Fbxl6 (F-box/LRR-repeat protein 6), Mus musculus [Q9QXW0]

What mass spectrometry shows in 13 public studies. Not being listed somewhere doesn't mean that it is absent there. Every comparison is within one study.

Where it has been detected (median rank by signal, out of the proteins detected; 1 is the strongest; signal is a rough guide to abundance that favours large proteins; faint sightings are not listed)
* CD4+ T cells: #3800 of 6100 (1 study)
* CD8+ T cells: #4700 of 7300 (2 studies, 4100 to 5300)
* MIN6 cells: #5500 of 8300 (1 study)

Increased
* primary B cells from mouse lymph nodes | activated vs naive | 8.6x (n=3)
* CD19+ B cells sorted from lymph nodes of adult C57BL/6 mice | LPS and IL-4 (24 h) vs naive | 3.4x (n=3)
* B cells purified from lymph nodes of adult C57BL/6 mice | anti-CD40 + IL-4 (40 h) vs naive | 3.4x (n=3)
* B cells purified from lymph nodes of adult C57BL/6 mice | anti-IgM + anti-CD40 (40 h) vs naive | 2.9x (n=3)
* B cells purified from lymph nodes of adult C57BL/6 mice | anti-IgM + anti-CD40 + IL-4 (40 h) vs naive | 3.5x (n=3)
* B cells purified from lymph nodes of adult C57BL/6 mice | anti-IgM + IL-4 (40 h) vs naive | 4.3x (n=3)
* primary CD4+ T cells from mice transduced with an empty vector | CD3/CD28 activation for 24 h vs non-stimulated, empty vector | 1.6x (n=4)
* CD8+ T cells from wild-type mice | CD3/CD28 stimulation for 48 h vs not stimulated, Foxk1 knockout | 1.9x (n=4)
* mouse embryonic fibroblasts and early iPSC colonies during reprogramming with Yamanaka factors | CYLD-deficient vs wild-type, day 4 of reprogramming | 2.5x (n=3)
* allograft tumors of mouse melanoma cells grown in C57BL/6 mice | Ndufs4 knockout vs non-targeting control | 1.5x (n=4)

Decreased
* primary B cells from mouse lymph nodes | MYCi361 vs untreated, both activated | 1.8x (n=3)
* CD8 T cells sorted from lymph nodes of P14 TCR-transgenic mice after in vitro peptide stimulation | PD184352 (2 uM) vs no inhibitor, both GP33-stimulated for 24 h | 1.7x (n=3)
* in vitro activated cytotoxic T lymphocytes from mouse, maintained in IL-2 | cycloheximide vs none, during 4.5 h anti-CD3 restimulation, Usp30 knockout | 2.2x (n=4)
* mouse EPP2 pancreatic cancer cells with doxycycline-induced Cas9 | Ctu1 knockout vs control, both with 50 nM rapamycin | 1.6x (n=5)
* mouse EPP2 pancreatic cancer cells with doxycycline-induced Cas9 | 50 nM rapamycin (40 h) vs DMSO in Ctu1 knockout cells | 1.6x (n=5)
* liver of mice | advanced NASH (fibrotic) vs normal | 3.4x (n=8)
* RAW264.7-Dox-Cas9 mouse macrophage cells with Cas9 induced by doxycycline | LPS vs untreated, in ROSA control knockout cells | 1.7x (n=3)